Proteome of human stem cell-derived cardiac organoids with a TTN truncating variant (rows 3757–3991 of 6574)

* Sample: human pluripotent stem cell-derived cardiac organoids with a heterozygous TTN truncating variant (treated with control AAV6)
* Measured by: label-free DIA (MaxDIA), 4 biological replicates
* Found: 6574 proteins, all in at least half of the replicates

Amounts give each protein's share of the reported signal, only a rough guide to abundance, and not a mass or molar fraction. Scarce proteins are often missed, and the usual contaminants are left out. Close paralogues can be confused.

rank	symbol	protein	share (ppm)
3757	MPPED2	Metallophosphoesterase MPPED2	13
3758	AP1S1	AP-1 complex subunit sigma-1A	13
3759	PRKAB1	5'-AMP-activated protein kinase subunit beta-1	13
3760	GUF1	Translation factor GUF1, mitochondrial	13
3761	LANCL2	LanC-like protein 2	13
3762	SLC1A3	Excitatory amino acid transporter 1	13
3763	MAP3K4	Mitogen-activated protein kinase kinase kinase 4	13
3764	MGAT1	Alpha-1,3-mannosyl-glycoprotein 2-beta-N-acetylglucosaminyltransferase	12
3765	UAP1	UDP-N-acetylhexosamine pyrophosphorylase	12
3766	WASHC2A/WASHC2C	WASH complex subunit 2A	12
3767	ARIH1	E3 ubiquitin-protein ligase ARIH1	12
3768	TRAM1	Translocating chain-associated membrane protein 1	12
3769	ECHDC1	Ethylmalonyl-CoA decarboxylase	12
3770	WDR75	WD repeat-containing protein 75	12
3771	PI4KA	Phosphatidylinositol 4-kinase alpha	12
3772	SLC9A8	Sodium/hydrogen exchanger 8	12
3773	CAMK2A	Calcium/calmodulin-dependent protein kinase type II subunit alpha	12
3774	ENOSF1	Mitochondrial enolase superfamily member 1	12
3775	SFXN4	Sideroflexin-4	12
3776	CD2AP	CD2-associated protein	12
3777	MIEN1	Migration and invasion enhancer 1	12
3778	SRPK1	SRSF protein kinase 1	12
3779	SLC4A1AP	Kanadaptin	12
3780	EARS2	Nondiscriminating glutamyl-tRNA synthetase EARS2, mitochondrial	12
3781	NUP85	Nuclear pore complex protein Nup85	12
3782	TCEA3	Transcription elongation factor A protein 3	12
3783	VTI1B	Vesicle transport through interaction with t-SNAREs homolog 1B	12
3784	TRIM63	E3 ubiquitin-protein ligase TRIM63	12
3785	ISCU	Iron-sulfur cluster assembly enzyme ISCU	12
3786	UCK2	Uridine-cytidine kinase 2	12
3787	APAF1	Apoptotic protease-activating factor 1	12
3788	NUCB2	Nucleobindin-2	12
3789	HLA-A	HLA class I histocompatibility antigen, A alpha chain	12
3790	ORC3	Origin recognition complex subunit 3	12
3791	CYP51A1	Lanosterol 14-alpha demethylase	12
3792	RTL8C/RTL8B/RTL8A	Retrotransposon Gag-like protein 8C	12
3793	JMJD6	Bifunctional arginine demethylase and lysyl-hydroxylase JMJD6	12
3794	HMCES	Abasic site processing protein HMCES	12
3795	DOHH	Deoxyhypusine hydroxylase	12
3796	RTF1	RNA polymerase-associated protein RTF1 homolog	12
3797	RIOK2	Serine/threonine-protein kinase RIO2	12
3798	CDK6	Cyclin-dependent kinase 6	12
3799	HS2ST1	Heparan sulfate 2-O-sulfotransferase 1	12
3800	GNG2	Guanine nucleotide-binding protein G(I)/G(S)/G(O) subunit gamma-2	12
3801	LGMN	Legumain	12
3802	ADCY9	Adenylate cyclase type 9	12
3803	RBM42	RNA-binding protein 42	12
3804	SEPHS2	Selenide, water dikinase 2	12
3805	EXOSC5	Exosome complex component RRP46	12
3806	ACTR10	Actin-related protein 10	12
3807	SLC30A3	Probable proton-coupled zinc antiporter SLC30A3	12
3808	TBC1D5	TBC1 domain family member 5	12
3809	KIF1B	Kinesin-like protein KIF1B	12
3810	GDF15	Growth/differentiation factor 15	12
3811	SUMF2	Inactive C-alpha-formylglycine-generating enzyme 2	12
3812	ANKMY2	Ankyrin repeat and MYND domain-containing protein 2	12
3813	NUDT4B/NUDT4	Diphosphoinositol polyphosphate phosphohydrolase NUDT4B	12
3814	DRAP1	Dr1-associated corepressor	12
3815	AOX1	Aldehyde oxidase	12
3816	DNAJC19	Mitochondrial import inner membrane translocase subunit TIM14	12
3817	BICD2	Protein bicaudal D homolog 2	12
3818	IGBP1	Immunoglobulin-binding protein 1	12
3819	GTF2F2	General transcription factor IIF subunit 2	12
3820	RFC4	Replication factor C subunit 4	12
3821	GSPT2	Eukaryotic peptide chain release factor GTP-binding subunit ERF3B	12
3822	VTI1A	Vesicle transport through interaction with t-SNAREs homolog 1A	12
3823	CHD2	Chromodomain-helicase-DNA-binding protein 2	12
3824	CACNB2	Voltage-dependent L-type calcium channel subunit beta-2	12
3825	KAT2B	Histone acetyltransferase KAT2B	12
3826	USP8	Ubiquitin carboxyl-terminal hydrolase 8	12
3827	HEATR3	HEAT repeat-containing protein 3	12
3828	FNBP4	Formin-binding protein 4	12
3829	MBD1	Methyl-CpG-binding domain protein 1	12
3830	TMEM163	Transmembrane protein 163	12
3831	MARK1	Serine/threonine-protein kinase MARK1	12
3832	PLXNA1	Plexin-A1	12
3833	SLC1A4	Neutral amino acid transporter A	12
3834	NHERF1	Na(+)/H(+) exchange regulatory cofactor NHE-RF1	12
3835	SERINC1	Serine incorporator 1	12
3836	ABHD14B	Putative protein-lysine deacylase ABHD14B	12
3837	NUMB	Protein numb homolog	12
3838	ARHGDIB	Rho GDP-dissociation inhibitor 2	12
3839	TSSC4	U5 small nuclear ribonucleoprotein TSSC4	12
3840	SPAG7	Sperm-associated antigen 7	12
3841	VPS16	Vacuolar protein sorting-associated protein 16 homolog	12
3842	LIMCH1	LIM and calponin homology domains-containing protein 1	12
3843	GOLPH3	Golgi phosphoprotein 3	12
3844	MUL1	Mitochondrial ubiquitin ligase activator of NFKB 1	12
3845	VPS26C	Vacuolar protein sorting-associated protein 26C	12
3846	NR2C2	Nuclear receptor subfamily 2 group C member 2	12
3847	FKBP15	FK506-binding protein 15	12
3848	CDK5	Cyclin-dependent kinase 5	12
3849	ARAF	Serine/threonine-protein kinase A-Raf	12
3850	DUSP12	Dual specificity protein phosphatase 12	12
3851	CLPTM1	Putative lipid scramblase CLPTM1	12
3852	ZCCHC8	Zinc finger CCHC domain-containing protein 8	12
3853	ERBIN	Erbin	12
3854	ROR2	Tyrosine-protein kinase transmembrane receptor ROR2	12
3855	ISY1	Pre-mRNA-splicing factor ISY1 homolog	12
3856	ITSN2	Intersectin-2	12
3857	BCL7A/BCL7B	B-cell CLL/lymphoma 7 protein family member A	12
3858	PTPRM	Receptor-type tyrosine-protein phosphatase mu	12
3859	ARMC10	Armadillo repeat-containing protein 10	12
3860	SAP30BP	SAP30-binding protein	12
3861	IMP3	U3 small nucleolar ribonucleoprotein protein IMP3	12
3862	POLR3A	DNA-directed RNA polymerase III subunit RPC1	12
3863	CHST14	Carbohydrate sulfotransferase 14	12
3864	FERMT1	Fermitin family homolog 1	12
3865	USP34	Ubiquitin carboxyl-terminal hydrolase 34	12
3866	GMDS	GDP-mannose 4,6 dehydratase	12
3867	PRMT3	Protein arginine N-methyltransferase 3	12
3868	UAP1L1	UDP-N-acetylhexosamine pyrophosphorylase-like protein 1	12
3869	USP2	Ubiquitin carboxyl-terminal hydrolase 2	12
3870	ACSF3	Malonate--CoA ligase ACSF3, mitochondrial	12
3871	NXT1	NTF2-related export protein 1	12
3872	SETD7	Histone-lysine N-methyltransferase SETD7	12
3873	ITGA1	Integrin alpha-1	12
3874	SLC35F6	Solute carrier family 35 member F6	12
3875	GNL3	Guanine nucleotide-binding protein-like 3	12
3876	JPH1	Junctophilin-1	12
3877	HSPBP1	Hsp70-binding protein 1	12
3878	ZNF428	Zinc finger protein 428	12
3879	NFKB2	Nuclear factor NF-kappa-B p100 subunit	12
3880	CHMP6	Charged multivesicular body protein 6	12
3881	DERL1	Derlin-1	12
3882	CCDC3	Coiled-coil domain-containing protein 3	12
3883	SS18	Protein SSXT	12
3884	ZFYVE1	Zinc finger FYVE domain-containing protein 1	12
3885	TMEM33	Transmembrane protein 33	12
3886	DCTD	Deoxycytidylate deaminase	11
3887	CRYBG1	Beta/gamma crystallin domain-containing protein 1	11
3888	KIFBP	KIF-binding protein	11
3889	AP3S1	AP-3 complex subunit sigma-1	11
3890	ATP7A	Copper-transporting ATPase 1	11
3891	POGLUT3	Protein O-glucosyltransferase 3	11
3892	FAM210A	Protein FAM210A	11
3893	CCDC50	Coiled-coil domain-containing protein 50	11
3894	COG2	Conserved oligomeric Golgi complex subunit 2	11
3895	FAM114A1	Protein NOXP20	11
3896	MKRN2	E3 ubiquitin-protein ligase makorin-2	11
3897	TEAD3	Transcriptional enhancer factor TEF-5	11
3898	TMCO1	Calcium load-activated calcium channel	11
3899	NDUFAF6	NADH dehydrogenase (ubiquinone) complex I, assembly factor 6	11
3900	RAB3A	Ras-related protein Rab-3A	11
3901	HKDC1	Hexokinase HKDC1	11
3902	MAPK9	Mitogen-activated protein kinase 9	11
3903	DENND4C	DENN domain-containing protein 4C	11
3904	PPP4R1	Serine/threonine-protein phosphatase 4 regulatory subunit 1	11
3905	HYCC1	Hyccin	11
3906	YBX1	Y-box-binding protein 1	11
3907	TTYH3	Protein tweety homolog 3	11
3908	NFIC	Nuclear factor 1 C-type	11
3909	NGLY1	Peptide-N(4)-(N-acetyl-beta-glucosaminyl)asparagine amidase	11
3910	NCCRP1	F-box only protein 50	11
3911	PCID2	PCI domain-containing protein 2	11
3912	SH3GL3	Endophilin-A3	11
3913	TFEB	Transcription factor EB	11
3914	MECP2	Methyl-CpG-binding protein 2	11
3915	GALT	Galactose-1-phosphate uridylyltransferase	11
3916	EPS15	Epidermal growth factor receptor substrate 15	11
3917	EGFLAM	Pikachurin	11
3918	CPQ	Carboxypeptidase Q	11
3919	PRORP	Mitochondrial ribonuclease P catalytic subunit	11
3920	UBR7	Putative E3 ubiquitin-protein ligase UBR7	11
3921	MTPAP	Poly(A) RNA polymerase, mitochondrial	11
3922	NUDT11/NUDT10	Diphosphoinositol polyphosphate phosphohydrolase 3-beta	11
3923	PERP	p53 apoptosis effector related to PMP-22	11
3924	AQP1	Aquaporin-1	11
3925	SLC20A2	Sodium-dependent phosphate transporter 2	11
3926	TRAF2	TNF receptor-associated factor 2	11
3927	DHX40	Probable ATP-dependent RNA helicase DHX40	11
3928	CCN2	CCN family member 2	11
3929	GIPC1	PDZ domain-containing protein GIPC1	11
3930	CISD3	CDGSH iron-sulfur domain-containing protein 3, mitochondrial	11
3931	PYM1	Partner of Y14 and mago	11
3932	LRRC8A	Volume-regulated anion channel subunit LRRC8A	11
3933	XPR1	Solute carrier family 53 member 1	11
3934	DIMT1	Dimethyladenosine transferase	11
3935	HAUS4	HAUS augmin-like complex subunit 4	11
3936	CGGBP1	CGG triplet repeat-binding protein 1	11
3937	LMOD1	Leiomodin-1	11
3938	RNASET2	Ribonuclease T2	11
3939	ADAMTS1	A disintegrin and metalloproteinase with thrombospondin motifs 1	11
3940	EIF1AD	Probable RNA-binding protein EIF1AD	11
3941	ARL8A	ADP-ribosylation factor-like protein 8A	11
3942	AMACR	Alpha-methylacyl-CoA racemase	11
3943	MCAT	Malonyl-CoA-acyl carrier protein transacylase, mitochondrial	11
3944	HSP90AB4P	Putative heat shock protein HSP 90-beta 4	11
3945	NME7	Nucleoside diphosphate kinase homolog 7	11
3946	DYNC2H1	Cytoplasmic dynein 2 heavy chain 1	11
3947	SNRNP27	U4/U6.U5 small nuclear ribonucleoprotein 27 kDa protein	11
3948	CNOT11	CCR4-NOT transcription complex subunit 11	11
3949	TMEM41B	Transmembrane protein 41B	11
3950	UBE2B	Ubiquitin-conjugating enzyme E2 B	11
3951	TOP2A	DNA topoisomerase 2-alpha	11
3952	C19orf25	UPF0449 protein C19orf25	11
3953	TAMM41	Phosphatidate cytidylyltransferase, mitochondrial	11
3954	ABHD16A	Phosphatidylserine lipase ABHD16A	11
3955	ZC3HAV1	Zinc finger CCCH-type antiviral protein 1	11
3956	OSBPL2	Oxysterol-binding protein-related protein 2	11
3957	TRIM26	Tripartite motif-containing protein 26	11
3958	LIMK1	LIM domain kinase 1	11
3959	DDX54	ATP-dependent RNA helicase DDX54	11
3960	ABCC1	Multidrug resistance-associated protein 1	11
3961	SMPD1	Sphingomyelin phosphodiesterase	11
3962	EXOC3	Exocyst complex component 3	11
3963	TRIP12	E3 ubiquitin-protein ligase TRIP12	11
3964	STING1	Stimulator of interferon genes protein	11
3965	PSMG2	Proteasome assembly chaperone 2	11
3966	COLGALT2	Procollagen galactosyltransferase 2	11
3967	MDC1	Mediator of DNA damage checkpoint protein 1	11
3968	INTS1	Integrator complex subunit 1	11
3969	CTNNAL1	Alpha-catulin	11
3970	WDFY1	WD repeat and FYVE domain-containing protein 1	11
3971	TECRL	Trans-2,3-enoyl-CoA reductase-like	11
3972	USP39	Ubiquitin carboxyl-terminal hydrolase 39	11
3973	NIF3L1	NIF3-like protein 1	11
3974	AAR2	Protein AAR2 homolog	11
3975	CLASP1	CLIP-associating protein 1	11
3976	OARD1	ADP-ribose glycohydrolase OARD1	11
3977	SULT1A1/SULT1A2/SULT1A4/…	Sulfotransferase 1A1	11
3978	BOP1	Ribosome biogenesis protein BOP1	11
3979	TRIM54	Tripartite motif-containing protein 54	11
3980	USP48	Ubiquitin carboxyl-terminal hydrolase 48	11
3981	ZW10	Centromere/kinetochore protein zw10 homolog	11
3982	ADGRL3	Adhesion G protein-coupled receptor L3	11
3983	GNL3L	Guanine nucleotide-binding protein-like 3-like protein	11
3984	MIOS	GATOR2 complex protein MIOS	11
3985	RFK	Riboflavin kinase	11
3986	IFIT5	Interferon-induced protein with tetratricopeptide repeats 5	11
3987	APTX	Aprataxin	11
3988	UBE2F	NEDD8-conjugating enzyme UBE2F	11
3989	RAB24	Ras-related protein Rab-24	11
3990	COMMD6	COMM domain-containing protein 6	11
3991	SLAIN2	SLAIN motif-containing protein 2	11